== Streptomyces coelicolor menG Demethylmenaquinone methyltransferase [Q9XAP8] ==

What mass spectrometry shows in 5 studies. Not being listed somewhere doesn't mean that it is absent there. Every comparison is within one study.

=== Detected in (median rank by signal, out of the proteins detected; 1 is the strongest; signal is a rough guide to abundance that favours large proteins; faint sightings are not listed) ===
• cultured cells [rank 290 of 1900 (4 studies, 260 to 570)]

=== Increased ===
• 65 h vs 33 h after inoculation (after vs before phosphate depletion) [mycelium of Streptomyces coelicolor M1152 from batch fermentations]: 1.8-fold (n=3)
• tetracycline (0.25 µg/ml, 2 h) vs untreated, in wild type [70S ribosome fractions from wild-type Streptomyces coelicolor A3(2) cells]: 1.5-fold (n=4)

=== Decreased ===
• M1152 vs M145 at 33 h after inoculation [mycelium of Streptomyces coelicolor M1152 from batch fermentations vs mycelium of Streptomyces coelicolor M145 from batch fermentations]: 2.3-fold (n=3)
• strain 9H1A vs wild type [Streptomyces coelicolor colonies grown on SFM agar]: 1.7-fold (n=3)